== Q8SD40 – PHIKZ122 in Pseudomonas phage phiKZ ==

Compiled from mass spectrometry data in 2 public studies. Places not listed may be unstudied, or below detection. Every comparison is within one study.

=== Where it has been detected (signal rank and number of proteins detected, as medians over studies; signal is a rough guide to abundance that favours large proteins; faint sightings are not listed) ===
cultured cells (Pseudomonas aeruginosa with Pseudomonas phage phiKZ): no. 1800 of 3000 (2 studies, 1300 to 2200)

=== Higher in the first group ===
phiKZ infection (5 min) vs uninfected, without Juk [Pseudomonas aeruginosa cells grown in culture]: 7.7x (n=3)

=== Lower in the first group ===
Juk-expressing vs Juk-lacking cells, both infected with phiKZ for 5 min [Pseudomonas aeruginosa cells grown in culture]: 5.8x (n=3)